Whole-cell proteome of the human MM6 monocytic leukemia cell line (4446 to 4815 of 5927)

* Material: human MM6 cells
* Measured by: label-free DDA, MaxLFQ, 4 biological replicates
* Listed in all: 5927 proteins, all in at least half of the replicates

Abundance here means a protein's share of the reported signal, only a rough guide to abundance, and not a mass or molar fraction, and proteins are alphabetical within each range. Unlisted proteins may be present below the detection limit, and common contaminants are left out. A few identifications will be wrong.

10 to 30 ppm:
A6NP81; ABCC1 [P33527]; ABHD17B [Q5VST6]; ACAD8 [Q9UKU7]; ADAM17 [P78536]; AGT [P01019]; AKAP13 [Q12802]; ALG13 [Q9NP73]; ANKMY2 [Q8IV38]; AP1S2 [P56377]; ARHGAP9 [Q9BRR9]; ARL2 [P36404]; ARNT [P27540]; ARRB2 [P32121]; ASRGL1 [Q7L266]; ATAD3B [Q5T9A4]; ATRN [O75882]; BAG4 [O95429]; BAZ2A [Q9UIF9]; BLOC1S3 [Q6QNY0]; BLOC1S6 [Q9UL45]; BOLA3 [Q53S33].
BORCS7 [Q96B45]; BPHL [Q86WA6]; BRAP [Q7Z569]; C5orf22 [Q49AR2]; C8orf82 [Q6P1X6]; CACTIN [Q8WUQ7]; CASP10 [Q92851]; CCDC90B [Q9GZT6]; CCNB2 [O95067]; CD55 [P08174]; CD70 [P32970]; CDCA5 [Q96FF9]; CDCA8 [Q53HL2]; CEP97 [Q8IW35]; CEPT1 [Q9Y6K0]; CFAP20 [Q9Y6A4]; CFAP298 [P57076]; CHST14 [Q8NCH0]; COA3 [Q9Y2R0]; COMMD6 [Q7Z4G1]; COQ7 [Q99807]; COX19 [Q49B96].
CTNND1 [O60716]; CTPS2 [Q9NRF8]; CYRIA [Q9H0Q0]; DCP1B [Q8IZD4]; DDA1 [Q9BW61]; DDB2 [Q92466]; DECR2 [Q9NUI1]; DHRS7B [Q6IAN0]; DNAAF10 [Q96MX6]; DOCK11 [Q5JSL3]; DOK1 [Q99704]; DYM [Q7RTS9]; DYSF [O75923]; ECT2 [Q9H8V3]; EFR3A [Q14156]; EHD2 [Q9NZN4]; EHD3 [Q9NZN3]; ELP6 [Q0PNE2]; EMC3 [Q9P0I2]; ERCC4 [Q92889]; ERCC6L [Q2NKX8]; FAAP100 [Q0VG06].
FAM20B [O75063]; FAR1 [Q8WVX9]; FCGR1A/FCGR1BP [P12314]; FOXP1 [Q9H334]; FPGS [Q05932]; GEMIN8 [Q9NWZ8]; GFI1 [Q99684]; GFM2 [Q969S9]; GK/GK3 [P32189]; GMNN [O75496]; GORAB [Q5T7V8]; GOSR2 [O14653]; GPATCH1 [Q9BRR8]; GTF2H3 [Q13889]; HDDC3 [Q8N4P3]; HECTD3 [Q5T447]; HECTD4 [Q9Y4D8]; HERC1 [Q15751]; HMOX1 [P09601]; HPDL [Q96IR7]; HSD17B7 [P56937]; ICAM1 [P05362].
IFNGR1 [P15260]; ING5 [Q8WYH8]; INTS12 [Q96CB8]; IPO13 [O94829]; KAT2A [Q92830]; KLC2 [Q9H0B6]; KLF16 [Q9BXK1]; KMT2A [Q03164]; LLPH [Q9BRT6]; LRSAM1 [Q6UWE0]; MAN2B2 [Q9Y2E5]; MAP2K4 [P45985]; MBD1 [Q9UIS9]; MBP [P02686]; MED10 [Q9BTT4]; MED20 [Q9H944]; MED24 [O75448]; MED4 [Q9NPJ6]; MGAT1 [P26572]; MICU2 [Q8IYU8]; MILR1 [Q7Z6M3]; MIOS [Q9NXC5].
MIS18BP1 [Q6P0N0]; MITD1 [Q8WV92]; MPDU1 [O75352]; MPZL1 [O95297]; MRGBP [Q9NV56]; MT-CO1 [P00395]; MT-CYB [P00156]; MTG1 [Q9BT17]; MTMR14 [Q8NCE2]; NACC1 [Q96RE7]; NCAPH2 [Q6IBW4]; NEMP1 [O14524]; NFYB [P25208]; NIT1 [Q86X76]; NLRC4 [Q9NPP4]; NR3C1 [P04150]; OSBPL11 [Q9BXB4]; OSTM1 [Q86WC4]; PAXIP1 [Q6ZW49]; PDCD2 [Q16342]; PDSS2 [Q86YH6]; PHACTR3 [Q96KR7].
PHF2 [O75151]; POLR3B [Q9NW08]; PRDM2 [Q13029]; PRKD2 [Q9BZL6]; PRKRIP1 [Q9H875]; PRORP [O15091]; PSMG4 [Q5JS54]; PTMS [P20962]; PXMP2 [Q9NR77]; RAD1 [O60671]; RALB [P11234]; RALGAPA2 [Q2PPJ7]; RARS2 [Q5T160]; RBCK1 [Q9BYM8]; RBM15B [Q8NDT2]; RCN3 [Q96D15]; RHOF [Q9HBH0]; RIGI [O95786]; RIMOC1 [A6NDU8]; RPF1 [Q9H9Y2]; RSL24D1 [Q9UHA3]; RSRC1 [Q96IZ7].
RWDD1 [Q9H446]; SHPK [Q9UHJ6]; SIL1 [Q9H173]; SIRT1 [Q96EB6]; SKA3 [Q8IX90]; SKP2 [Q13309]; SLC25A29 [Q8N8R3]; SLC25A40 [Q8TBP6]; SLC39A6 [Q13433]; SLC5A6 [Q9Y289]; SMYD3 [Q9H7B4]; SNIP1 [Q8TAD8]; SPG11 [Q96JI7]; SPNS1 [Q9H2V7]; SS18 [Q15532]; STAM2 [O75886]; STK3 [Q13188]; STK39 [Q9UEW8]; STX17 [P56962]; SUPT4H1 [P63272]; TAF9 [Q16594]; TANK [Q92844].
TARBP1 [Q13395]; TBC1D22A [Q8WUA7]; TDRD3 [Q9H7E2]; THADA [Q6YHU6]; THEM6 [Q8WUY1]; TIMM10B [Q9Y5J6]; TMEM104 [Q8NE00]; TMEM201 [Q5SNT2]; TRAF6 [Q9Y4K3]; TRAPPC4 [Q9Y296]; TRIM16 [O95361]; TRIM32 [Q13049]; TRIM5 [Q9C035]; TRIP10 [Q15642]; TSC2 [P49815]; UBE2H [P62256]; UBL7 [Q96S82]; UBP1 [Q9NZI7]; UNC93B1 [Q9H1C4]; VAV2 [P52735]; VPS39 [Q96JC1]; WDSUB1 [Q8N9V3].
WIPI2 [Q9Y4P8]; ZDHHC5 [Q9C0B5]; ZHX2 [Q9Y6X8]; ZNF318 [Q5VUA4].

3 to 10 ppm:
ABHD15 [Q6UXT9]; ACADS [P16219]; AGPAT1 [Q99943]; ANKRD10 [Q9NXR5]; APTX [Q7Z2E3]; ASDURF [L0R819]; B4GAT1 [O43505]; BAIAP2 [Q9UQB8]; BCL11A [Q9H165]; BLTP3B [A0JNW5]; BNIP2 [Q12982]; BRD7 [Q9NPI1]; CARNMT1 [Q8N4J0]; CASC3 [O15234]; CCDC32 [Q9BV29]; CCDC59 [Q9P031].
CCM2 [Q9BSQ5]; CCNB1 [P14635]; CCNL1 [Q9UK58]; CD59 [P13987]; CDIPT [O14735]; CENPM [Q9NSP4]; CETN2 [P41208]; CHEK2 [O96017]; CHST12 [Q9NRB3]; CIZ1 [Q9ULV3]; CLSPN [Q9HAW4]; CMC1 [Q7Z7K0]; CNST [Q6PJW8]; COX11 [Q9Y6N1]; CUEDC2 [Q9H467]; CWC25 [Q9NXE8].
DAG1 [Q14118]; DCAF16 [Q9NXF7]; DHX35 [Q9H5Z1]; DIPK2A [Q8NDZ4]; DMAC2 [Q9NW81]; DNAJC15 [Q9Y5T4]; DOCK7 [Q96N67]; DOLPP1 [Q86YN1]; DVL2 [O14641]; E2F4 [Q16254]; ECSIT [Q9BQ95]; EHBP1L1 [Q8N3D4]; EMILIN1 [Q9Y6C2]; EPSTI1 [Q96J88]; EXOSC1 [Q9Y3B2]; FAM210A [Q96ND0].
FAM234A [Q9H0X4]; FAM83H [Q6ZRV2]; FGFR1OP2 [Q9NVK5]; FLCN [Q8NFG4]; FOXJ3 [Q9UPW0]; FUNDC2 [Q9BWH2]; GALK2 [Q01415]; GAS7 [O60861]; GCA [P28676]; GMFB [P60983]; GOLGA7 [Q7Z5G4]; GOLM1 [Q8NBJ4]; GOLM2 [Q6P4E1]; GPAT4 [Q86UL3]; GPS2 [Q13227]; HAUS4 [Q9H6D7].
HEATR6 [Q6AI08]; HMCES [Q96FZ2]; IAH1 [Q2TAA2]; INTS8 [Q75QN2]; JUND [P17535]; KLC4 [Q9NSK0]; LCOR [Q96JN0]; LDB1 [Q86U70]; LPCAT4 [Q643R3]; LRP1 [Q07954]; MAPK1IP1L [Q8NDC0]; MCTP2 [Q6DN12]; MEAF6 [Q9HAF1]; MECR [Q9BV79]; MED17 [Q9NVC6]; MED19 [A0JLT2].
MED28 [Q9H204]; MED8 [Q96G25]; MID1IP1 [Q9NPA3]; MIEN1 [Q9BRT3]; MIS12 [Q9H081]; MIS18A [Q9NYP9]; MPRIP [Q6WCQ1]; MPV17 [P39210]; MRFAP1 [Q9Y605]; MRPL32 [Q9BYC8]; MRPL33 [O75394]; MTMR9 [Q96QG7]; MYL6B [P14649]; MYO1E [Q12965]; NADK [O95544]; NAGPA [Q9UK23].
NDUFB8 [O95169]; NECTIN2 [Q92692]; NFIC [P08651]; NFKBIE [O00221]; NKAP [Q8N5F7]; NSMCE1 [Q8WV22]; ODR4 [Q5SWX8]; PAIP2 [Q9BPZ3]; PARG [Q86W56]; PARL [Q9H300]; PARP10 [Q53GL7]; PARVB [Q9HBI1]; PASK [Q96RG2]; PCGF6 [Q9BYE7]; PEX5 [P50542]; PGPEP1 [Q9NXJ5].
PHF14 [O94880]; PIK3R2 [O00459]; PLAU [P00749]; PNKD [Q8N490]; POLB [P06746]; PPP1R11 [O60927]; PRMT7 [Q9NVM4]; PURB [Q96QR8]; RALGAPA1 [Q6GYQ0]; RCHY1 [Q96PM5]; RFX5 [P48382]; RGPD3 [A6NKT7]; RPP21 [Q9H633]; RPUSD3 [Q6P087]; RRP36 [Q96EU6]; RSBN1 [Q5VWQ0].
SEMA4A [Q9H3S1]; SERPINB9 [P50453]; SETMAR [Q53H47]; SHC1 [P29353]; SIRT6 [Q8N6T7]; SKA1 [Q96BD8]; SLAIN2 [Q9P270]; SLC15A4 [Q8N697]; SLC26A6 [Q9BXS9]; SMIM11 [P58511]; SNX30 [Q5VWJ9]; SPR [P35270]; SSH3 [Q8TE77]; STAT5B [P51692]; TGFB1 [P01137]; THAP12 [O43422].
TLK1 [Q9UKI8]; TMEM160 [Q9NX00]; TMEM245 [Q9H330]; TRABD [Q9H4I3]; TRAPPC2L [Q9UL33]; TRAPPC9 [Q96Q05]; TRIM27 [P14373]; TRPM2 [O94759]; TTC19 [Q6DKK2]; TTC38 [Q5R3I4]; TTI2 [Q6NXR4]; TXNDC15 [Q96J42]; UBL3 [O95164]; UCKL1 [Q9NWZ5]; UXS1 [Q8NBZ7]; VPS26C [O14972].
WARS2 [Q9UGM6]; WASH3P/WASH2P/WASHC1 [C4AMC7]; WDCP [Q9H6R7]; ZDHHC3 [Q9NYG2]; ZKSCAN1 [P17029]; ZNF384 [Q8TF68]; ZNF512B [Q96KM6]; ZNF629 [Q9UEG4].